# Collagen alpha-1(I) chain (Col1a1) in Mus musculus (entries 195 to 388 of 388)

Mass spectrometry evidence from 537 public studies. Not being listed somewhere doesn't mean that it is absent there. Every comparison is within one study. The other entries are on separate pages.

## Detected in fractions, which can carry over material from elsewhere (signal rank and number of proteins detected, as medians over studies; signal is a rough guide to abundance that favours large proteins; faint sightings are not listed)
- liver, extracellular matrix: no. 3 of 2800 (1 study)
- 3T3-J2 fibroblasts, culture medium: no. 2 of 1100 (1 study)
- SCLC cells, extracellular vesicles: no. 3 of 2300 (1 study)
- pancreas, extracellular matrix: no. 1 of 200 (1 study)
- HEp3 xenograft tumor, extracellular matrix (Homo sapiens with Mus musculus): no. 1 of 180 (1 study)
- MC3T3-E1 osteoblasts, extracellular vesicles: no. 2 of 650 (1 study)
- fibroblasts, culture medium: no. 4 of 1900 (2 studies, 2 to 5)
- dermal fibroblasts, culture medium: no. 2 of 510 (3 studies, 1 to 7)
- astrocytes, culture medium: no. 8 of 3400 (1 study)
- embryonic fibroblasts, culture medium: no. 14 of 2300 (2 studies, 1 to 27)
- mouse embryonic fibroblasts, extracellular vesicles: no. 7 of 380 (1 study)
- pancreatic stellate cells, culture medium: no. 6 of 260 (1 study)
- kidney, decellularized extracellular matrix: no. 4 of 110 (1 study)
- liver, decellularized extracellular matrix: no. 6 of 87 (1 study)
- tail tendon, soluble fraction: no. 37 of 2600 (1 study)
- prostate dorsolateral lobe, extracellular matrix: no. 36 of 1200 (1 study)
- heart, decellularized extracellular matrix: no. 54 of 2600 (1 study)
- skeletal muscle, insoluble fraction: no. 47 of 1800 (1 study)
- brain and spinal cord, myelin: no. 90 of 4400 (1 study)
- dermal fibroblasts, extracellular matrix: no. 20 of 180 (2 studies, 7 to 34)
- primary myoblasts, cytoplasm: no. 110 of 3800 (1 study)
- C2C12 myotubes, culture medium: no. 68 of 1200 (1 study)
- T cells, extracellular vesicles: no. 54 of 620 (1 study)
- skeletal muscle, myofibrillar fraction: no. 90 of 1100 (1 study)
- C2C12 cells, extracellular vesicles: no. 67 of 540 (1 study)
- embryonic fibroblasts, membranes: no. 180 of 3700 (1 study)
- blood serum, VLDL: no. 99 of 960 (1 study)
- lung, insoluble fraction: no. 140 of 2000 (1 study)
- reprogrammed hepatocytes, culture medium: no. 140 of 1700 (1 study)
- dermal microvascular endothelial cells, extracellular vesicles: no. 250 of 3300 (1 study)
- lung, nuclear extract: no. 380 of 7400 (1 study)
- bone marrow-derived macrophages, extracellular vesicles: no. 130 of 830 (1 study)
- blood plasma, extracellular vesicles (Mus musculus with Homo sapiens with Plasmodium vivax): no. 72 of 250 (1 study)
- triceps brachii muscle, myofibrillar fraction: no. 110 of 460 (1 study)
- hepatic stellate cells, membranes: no. 370 of 3900 (1 study)
- hepatic stellate cells, cytosol: no. 340 of 3100 (1 study)
- blood serum, glycoprotein enrichment: no. 150 of 600 (1 study)
- sciatic nerve, myelin: no. 200 of 1000 (1 study)
- MC38 cells, culture medium: no. 290 of 1800 (1 study)
- 9091 pancreatic cancer cells, culture medium: no. 370 of 2700 (1 study)
- brain endothelial cells, culture medium: no. 330 of 2000 (1 study)
- spinal cord, insoluble fraction: no. 460 of 3800 (1 study)
- brown adipocytes, mitochondria: no. 450 of 3200 (1 study)
- urinary bladder, integral membranes: no. 410 of 1800 (1 study)
- brown adipose tissue, mitochondria: no. 640 of 4300 (1 study)
- gonadal white adipocytes, culture medium: no. 950 of 6900 (1 study)
- kidney, nuclear extract: no. 1000 of 7200 (1 study)
- embryonic fibroblasts, cytoplasm: no. 550 of 2000 (1 study)
- pancreas, soluble fraction: no. 820 of 4000 (1 study)
- heart, mitochondria: no. 590 of 2000 (1 study)
- skeletal muscle, soluble fraction: no. 910 of 3100 (1 study)
- brain endothelial cells, extracellular vesicles: no. 1400 of 4900 (1 study)

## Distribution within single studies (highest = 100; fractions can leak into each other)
- skeletal muscle 100, spleen 24, lung 11, heart 9, down to liver 5
- kidney 100, liver 52, brain 14
- intestinal smooth muscle 100, intestinal crypt (Paneth cell-enriched) 90, intestinal villus 7
- tendon 100, muscle-tendon junction 33, skeletal muscle 11
- cultured microglia 100, BV-2 cells 1, microglia 1
- cerebral cortex 100, cerebellum 72, hippocampus 48
- kidney 100, liver 51, brain 34
- subcutaneous white adipose tissue 100, skeletal muscle 58, gonadal adipose tissue 24, stomach 23, down to spleen 1
- paw skin 100, sciatic nerve 47, dorsal root ganglion 23, dorsal spinal cord 2

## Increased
- conditioned medium of lethally irradiated mouse 3T3-J2 fibroblast feeder cells; low-quality vs standard-quality feeder layer, medium at 6 h: 4-fold (n=3)
- conditioned medium of lethally irradiated mouse 3T3-J2 fibroblast feeder cells; low-quality vs standard-quality feeder layer, medium at 16 h: 14-fold (n=3)
- secreted proteins in concentrated culture supernatant of mouse 9091 pancreatic cancer cells; trametinib plus nintedanib (3 days) vs untreated: 2.3-fold (n=3)
- secreted proteins in concentrated culture supernatant of mouse 9091 pancreatic cancer cells; trametinib plus nintedanib (7 days) vs untreated: 2.5-fold (n=3)
- B cells purified from lymph nodes of adult C57BL/6 mice; anti-CD40 (40 h) vs naive: 2.3-fold (n=3)
- small extracellular vesicles from mouse brain endothelial cells; 1 µM angiotensin II vs control: 2.3-fold (n=3)
- C2C12 mouse myotubes; T-cadherin siRNA vs control siRNA: 2.9-fold (n=4)
- primary CD4+ T cells from mice transduced with an empty vector; CD3/CD28 activation for 48 h vs non-stimulated, empty vector: 1.6-fold (n=4)
- EpCAM+ colonic epithelial cells sorted from distal colon of C57BL/6 mice; wild-type C. rodentium-attached cells (6 dpi) vs uninfected: 1.4-fold (n=3)
- EpCAM+ colonic epithelial cells sorted from distal colon of C57BL/6 mice; CRM12 C. rodentium-attached cells (6 dpi) vs uninfected: 1.4-fold (n=3)
- EpCAM+ colonic epithelial cells sorted from distal colon of C57BL/6 mice; C. rodentium-attached vs non-attached cells, CRM12 infection at 6 dpi: 1.5-fold (n=3)
- distal colon of mice; treated vs untreated: 2.4-fold (n=8)
- mouse embryonic fibroblasts and early iPSC colonies during reprogramming with Yamanaka factors; CYLD-deficient vs wild-type, day 3 of reprogramming: 1.9-fold (n=3)
- mouse embryonic fibroblasts; CLPP siRNA vs control, both treated with 1.5 mM IMT for 48 h: 2.1-fold (n=4)
- mouse E14Tg2a embryonic stem cells; serum/LIF steady state vs 2iL ground state: quantified only in SL steady state (n=3)
- 46C mouse embryonic stem cells; 2i + LIF medium vs serum + LIF medium: 11-fold (n=2)
- mouse EPP2 pancreatic cancer cells with doxycycline-induced Cas9; Elp3 knockout vs control, both DMSO: 2.1-fold (n=5)
- mouse EPP2 pancreatic cancer cells with doxycycline-induced Cas9; 50 nM rapamycin (40 h) vs DMSO in control cells: 2.2-fold (n=5)
- mouse EPP2 pancreatic cancer cells with doxycycline-induced Cas9; 50 nM rapamycin (40 h) vs DMSO in Ctu1 knockout cells: 1.6-fold (n=5)
- hearts of C57BL/6J mice; Ant1 knockout vs wild type: quantified only in Ant1 knockout (n=3)
- NP-40 soluble fraction of left ventricles of 14-17 week old mice; Rbm20 P635L knock-in vs wild type: 1.3-fold (n=6)
- conditioned medium (secretome) of cultured wild-type mouse hepatocytes; TGFB1 vs untreated, in wild-type hepatocytes: 2.9-fold (n=4)
- kidney of adult mice; unilateral ureteral obstruction vs sham operation: 16-fold (n=5)
- kidney of mice with hepatocyte-specific Uox deletion and control mice; liver-specific Uox knockout vs control: 3-fold (n=6)
- liver of C57BL/6N-background mice; Apc/Smad4 intestinal cancer cachexia vs wild-type littermates, males: 1.6-fold (n=2)
- liver of male C57BL/6 mice; CCl4 vs olive oil control: 1.7-fold (n=3)
- liver of LAP-tTA/tetO-MYC mice; MYC-driven hepatocellular carcinoma (MYC on) vs normal liver (MYC off): 3.2-fold (n=9)
- livers of adult female mice after 24 h fasting; hepatocyte Tsc1 knockout with RagA GTP vs wild type: 2.8-fold (n=4)
- liver of mice; advanced NASH (fibrotic) vs normal: 4.6-fold (n=8)
- lung of adult C57BL/6J mice; bleomycin (21 days) vs PBS, in wild type: 1.4-fold (n=3)
- mouse prostate cancer MPC3 cells; RNF185 shRNA knockdown vs empty pLKO vector control: quantified only in RNF185 knockdown (n=3)
- pancreas of mice; cerulein-induced acute pancreatitis vs sham: 1.7-fold (n=6)
- pancreatic islets of female mice; beta-cell Vps41 knockout vs floxed control: 4.3-fold (n=3)
- primary myoblasts isolated from mouse gastrocnemius muscle and expanded in culture; ERK inhibitor (24 h) vs DMSO: 7.9-fold (n=3)
- proximal colon of mice; treated vs untreated: 2.1-fold (n=8)
- right ventricle of mice; Pkp2 conditional knockout vs control: 1.6-fold (n=5)
- laser-microdissected type I fibers of soleus and tibialis anterior muscle from mice; homozygous R349P desmin knock-in vs wild type, type I fibers: 3.8-fold (n=3)
- laser-microdissected type IIa fibers of soleus and tibialis anterior muscle from mice; homozygous R349P desmin knock-in vs wild type, type IIa fibers: 3.6-fold (n=3)
- sorted male germ cells from mouse testis; early pachytene vs zygotene spermatocytes: 2.5-fold (n=3)
- sorted male germ cells from mouse testis; early diplotene vs late pachytene spermatocytes: 3.9-fold (n=3)
- superior mesenteric artery of 14-week-old mice; smooth muscle-specific LRP1 knockout vs wild type: 7.2-fold (n=4)
- tail tendon of 18-week-old female C57BL/6J mice, high-salt and SDS extract fraction; oim/oim vs wild type, C57BL/6J background: 2.7-fold (n=3)
- testis of 11-month-old male mice; human aromatase overexpression (AROM+) vs wild type: 15-fold (n=3)

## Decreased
- mouse 661W photoreceptor-derived cells; 50 uM H2O2 for 12 h vs untreated: 1.4-fold (n=3)
- aorta of Ldlr-deficient mice; high-fat diet vs regular chow diet, 6 months: 1.9-fold (n=4)
- CD19+ B cells sorted from lymph nodes of adult C57BL/6 mice; LPS and IL-4 (24 h) vs naive: 2.7-fold (n=3)
- B cells purified from lymph nodes of adult C57BL/6 mice; anti-CD40 + IL-4 (40 h) vs naive: 2.8-fold (n=3)
- B cells purified from lymph nodes of adult C57BL/6 mice; anti-IgM (40 h) vs naive: 11-fold (n=3)
- B cells purified from lymph nodes of adult C57BL/6 mice; anti-IgM + anti-CD40 (40 h) vs naive: 6.2-fold (n=3)
- B cells purified from lymph nodes of adult C57BL/6 mice; anti-IgM + IL-4 (40 h) vs naive: 3.5-fold (n=3)
- blood plasma of C57BL/6 (Black) mice; 5 days after Trypanosoma brucei brucei infection vs before infection, in control Black mice: 11-fold (n=4)
- blood plasma of haptoglobin-knockout mice; 5 days after Trypanosoma brucei brucei infection vs before infection, in haptoglobin-knockout mice: 23-fold (n=4)
- blood plasma of C57BL/6 (Black) mice; 12 days after Trypanosoma brucei brucei infection vs before infection, in control Black mice: 11-fold (n=3)
- blood plasma of haptoglobin-knockout mice; 12 days after Trypanosoma brucei brucei infection vs before infection, in haptoglobin-knockout mice: 16-fold (n=3)
- serum of mice; H. pylori gavage (4 weeks) vs water gavage: 16-fold (n=6)
- brain of C57BL/6J mice; 4 weeks vs 1 week of age: 4.3-fold (n=9)
- mitochondria isolated from immortalized mouse brown adipocytes differentiated in culture; Mtch2 siRNA knockdown vs control siRNA: 1.9-fold (n=4)
- brown adipose tissue of mice; Emc3 knockout vs floxed control: 2-fold (n=3)
- C2C12 mouse myoblast cells; Zbed6 knockout vs wild type: 2-fold
- primary CD4+ T cells from mice transduced with a Foxk1 vector vs primary CD4+ T cells from mice transduced with an empty vector; FOXK1 overexpression vs empty vector, both activated with CD3/CD28 for 48 h: 1.6-fold (n=4)
- cerebrospinal fluid of mice; 18 months vs 3 months of age, A30P transgenic: 2.7-fold (n=6)
- decellularized extracellular matrix of colon from mice; DSS colitis day 80 vs healthy: 3.5-fold (n=5)
- mouse embryonic fibroblasts and early iPSC colonies during reprogramming with Yamanaka factors; day 3 vs day 0 of reprogramming, wild-type: 6.5-fold (n=3)
- mouse embryonic fibroblasts and early iPSC colonies during reprogramming with Yamanaka factors; day 3 vs day 0 of reprogramming, CYLD-deficient: 3.1-fold (n=3)
- mouse embryonic fibroblasts with wild-type eIF2α (S/S); 200 nM halofuginone (5 h) vs untreated, in eIF2α S/S cells: 5-fold (n=2)
- mouse embryonic fibroblasts with non-phosphorylatable eIF2α (S51A, A/A); 200 nM halofuginone (5 h) vs untreated, in eIF2α A/A cells: 3.1-fold (n=2)
- TRF2ts Trf2-/-;p53-/- mouse embryonic fibroblasts; Ube2d3 knockdown vs control shRNA, both after 3 h telomere uncapping at 37 °C: 2.1-fold (n=3)
- TRF2ts Trf2-/-;p53-/- mouse embryonic fibroblasts; Ube2d3 knockdown vs control shRNA, both at 32 °C: 1.8-fold (n=3)
- TRF2ts Trf2-/-;p53-/- mouse embryonic fibroblasts; LB100 vs control shRNA without drug, both after 3 h telomere uncapping at 37 °C: 1.6-fold (n=3)
- immortalized mouse embryonic fibroblasts; Clpp knockout vs control, both with non-targeting siRNA: 1.8-fold (n=3)
- immortalized mouse embryonic fibroblasts; Lonp1 siRNA knockdown (48 h) vs non-targeting siRNA: 5-fold (n=3)
- immortalized mouse embryonic fibroblasts; Clpp knockout plus Lonp1 knockdown vs control: 6.4-fold (n=3)
- immortalized mouse embryonic fibroblasts; Lonp1 siRNA knockdown vs non-targeting siRNA, both in Clpp knockout cells: 3.5-fold (n=3)
- mouse embryonic fibroblasts; 1.5 mM IMT (48 h) vs untreated control: 2.6-fold (n=4)
- mouse CCE embryonic stem cells; wild-type LSD1 rescue vs Lsd1 knockout: 1.7-fold (n=4)
- mouse CCE embryonic stem cells; catalytic-mutant LSD1 (A540E/K662A) rescue vs Lsd1 knockout: 1.6-fold (n=4)
- medium conditioned for 24 h by gonadal white adipose tissue adipocytes from high-fat-diet-fed mice; medium from Atg7 knockout adipocytes vs medium from wild type adipocytes, both on high-fat diet: 5-fold (n=4)
- ultrapure mitochondria isolated from hearts of 17-week-old mice; Ssbp1 knockout vs control: 2-fold (n=5)
- heart of young mice; cardiac-specific Cox10 knockout vs wild type: 2-fold (n=5)
- hippocampus of adult male C57BL/6N mice; pilocarpine-induced status epilepticus vs mock treatment, both 24 h after, diazepam given to both: 1.5-fold (n=4)
- kidney of adult male C57Bl6 mice; 30% caloric restriction vs ad libitum feeding, both with vehicle: quantified only in ad libitum (n=5)
- kidney of C57BL/6J mice; 4 weeks vs 1 week of age: 4.9-fold (n=10)
- kidney of male mice; ischemia-reperfusion injury vs sham, both on control diet: 1.5-fold (n=3)
- liver of C57BL/6J mice; 4 weeks vs 1 week of age: 1.7-fold (n=10)
- quiescent primary lung fibroblasts from mice, grown to confluence in culture; 450 mOsm/l medium vs 350 mOsm/l control, both at 37 °C: 2.5-fold (n=2)
- mouse MBEC4 brain microvascular endothelial cells; low arginine vs normal arginine medium, both with DMSO: 1.9-fold (n=3)
- mouse MBEC4 brain microvascular endothelial cells; low arginine vs normal arginine medium, both with GCN2iB: 1.7-fold (n=3)
- matrix vesicles isolated from extracellular matrix of MC3T3-E1 mouse osteoblast cultures; day 21 vs day 7 of osteogenic differentiation: 5.5-fold (n=3)
- mouse embryonic fibroblast (MEF) cells; osmotic stress (sucrose 450 mosm/L, 24 h) vs control medium, both mock transfected: 10-fold (n=5)
- mouse embryonic fibroblast (MEF) cells; osmotic stress (sucrose 450 mosm/L, 24 h) vs control medium, both Bpgm knockdown: 12-fold (n=5)
- mouse NIH-3T3 fibroblasts; valinomycin vs vehicle: 9.8-fold (n=3)
- NIH3T3 mouse fibroblast stable clones expressing human Erk1; Erk1 R84S vs wild-type Erk1, day 3: 2.5-fold (n=3)
- NIH3T3 mouse fibroblast stable clones expressing human Erk1; Erk1 R84H vs wild-type Erk1, day 3: 2.7-fold (n=3)
- conditioned medium of cultured pancreatic cancer cells derived from KPCP mouse tumors; BB94 vs DMSO: 1.9-fold (n=3)
- dispersed primary islet cells from mice, transfected with antisense oligonucleotides; palmitate vs BSA, both with control ASO: 3.3-fold (n=3)
- paw skin (dermis and epidermis) of C57BL/6J mice; 14-week-old vs 4-week-old females: 3.9-fold (n=4)
- cultured NG2-positive pericytes from mouse skin; siRNA knockdown vs negative control siRNA: 4.1-fold (n=3)
- mouse Pfa1 cells; Txnrd1 knockout vs wild type, both treated with BSO: 8.3-fold (n=5)
- mouse Pfa1 cells; BSO vs untreated, in Txnrd1 knockout cells: 3.8-fold (n=5)
- primary hepatocytes isolated from liver of adult male C57BL/6NTac mice and 2D-cultured vs liver of adult male C57BL/6NTac mice; 24 h 2D culture of primary hepatocytes vs whole liver: 15-fold (n=8)
- sciatic nerve of C57BL/6J mice; 14-week-old vs 4-week-old females: 1.8-fold (n=3)
- sorted male germ cells from mouse testis; zygotene vs leptotene spermatocytes: 2.8-fold (n=3)
- spleen of C57BL/6J mice; 4 weeks vs 1 week of age: 1.6-fold (n=10)
- urine of mice; 4 weeks of hormone pellet vs before treatment: 6.2-fold (n=8)

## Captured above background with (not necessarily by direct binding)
- APEX2 proximity-labelling streptavidin pull-downs from mouse C2C12 myoblasts; Twinkle-K320E-APEX2 vs empty vector: 2-fold (n=3)
- streptavidin pull-downs of BirA*-fusion proximity labeling in mouse embryonic fibroblasts (MEFs); BirA*-Roquin-1 pull-down vs BirA* alone: 5.3-fold (n=4)
- anti-HDAC6 pull-downs from mouse fibroblast cells; HDAC6 pull-down in wild-type vs HDAC6 knockout cells, both infected with influenza A virus: 10-fold (n=3)
- anti-HDAC6 pull-downs from mouse fibroblast cells; HDAC6 pull-down in wild-type vs HDAC6 knockout cells, both treated with MG132: 150-fold (n=3)
- sciatic nerve axoplasm of mice, pulled down with biotinylated RNA; B2 SINE 3' fragment RNA pull-down vs biotin-only pull-down: 2.3-fold (n=3)
- streptavidin pull-downs from somatosensory cortex of Tlx3-Cre mice (layer 5 IT neurons); PSD-targeted TurboID vs cytoplasmic TurboID: 5.9-fold (n=3)

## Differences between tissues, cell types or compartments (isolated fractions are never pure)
- Mus musculus; brain capillary fraction vs whole brain lysate: 21-fold higher (n=4)
- Mus musculus; dorsal spinal cord vs dorsal root ganglia: 11-fold lower (n=6)
- Mus musculus; heart vs skeletal muscle: 12-fold lower (n=4)
- Mus musculus; hippocampus vs cerebral cortex: 1.9-fold lower (n=16)
- laser-capture microdissected regions of mouse small intestine; crypt region (Paneth cell-enriched) vs villi: 6.5-fold higher (n=3)
- Mus musculus; kidney vs brain: 7-fold higher (n=2)
- Mus musculus; kidney vs brain: 2.9-fold higher (n=2)
- Mus musculus nuclear extract; kidney vs liver, ZT4: 3.6-fold higher (n=3)
- Mus musculus nuclear extract; kidney vs liver, ZT7: 5.6-fold higher (n=3)
- Mus musculus; abscess vs cortex, 4 days post infection: 9.5-fold higher (n=3)
- heart tissue of mice; left atrium vs left ventricle: 2.5-fold higher (n=3)
- Mus musculus; liver vs brain: 3.7-fold higher (n=2)
- Mus musculus nuclear extract; lung vs liver, ZT7: 1.7-fold higher (n=3)
- Mus musculus nuclear extract; lung vs liver, ZT10: 14-fold higher (n=3)
- soleus muscle of mice, dissected into parts; muscle-tendon junction vs central muscle: 3-fold higher (n=4)
- Mus musculus; sorted mast cells vs total peritoneal exudate cells: 4.4-fold lower (n=6)
- heart tissue of mice; right atrium vs right ventricle: 2.9-fold higher (n=3)
- Mus musculus; epithelial cell-enriched fraction vs whole jejunum tissue: 5-fold lower (n=9)
- Mus musculus T-cell blasts; exosomes vs parental cell lysate: quantified only in CD8 exosomes (n=3)
- soleus muscle of mice, dissected into parts; tendon vs central muscle: 7.4-fold higher (n=4)

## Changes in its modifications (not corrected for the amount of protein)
- S1236 phosphorylation (P11087): mouse 3T3-L1 adipocytes differentiated in culture; dexamethasone vs untreated, both insulin-stimulated: 9.7-fold lower (n=4)
- S1236 phosphorylation (P11087): mouse 3T3-L1 adipocytes differentiated in culture; TNF vs untreated, both insulin-stimulated: 2.4-fold lower (n=4)
- S1236 phosphorylation (P11087): mouse 3T3-L1 adipocytes differentiated in culture; dexamethasone vs untreated, both unstimulated: 8.3-fold lower (n=4)